Chaetomium thermophilum CTHT_0054170, 60S ribosomal protein L36

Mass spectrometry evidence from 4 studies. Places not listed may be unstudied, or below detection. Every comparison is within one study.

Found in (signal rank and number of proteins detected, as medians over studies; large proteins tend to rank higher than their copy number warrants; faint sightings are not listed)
* cultured cells [no. 100 of 5000 (1 study)]
* mycelium [no. 2200 of 3700 (1 study)]

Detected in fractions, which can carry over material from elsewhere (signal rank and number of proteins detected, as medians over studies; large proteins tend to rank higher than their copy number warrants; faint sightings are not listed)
* cultured cells, high-molecular-weight SEC fractions [no. 100 of 3000 (1 study)]

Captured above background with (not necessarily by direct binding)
* Naa15 pull-down vs untagged wild-type control [IgG-Sepharose TAP pull-outs from mycelium of Chaetomium thermophilum]: 2.7x (n=3)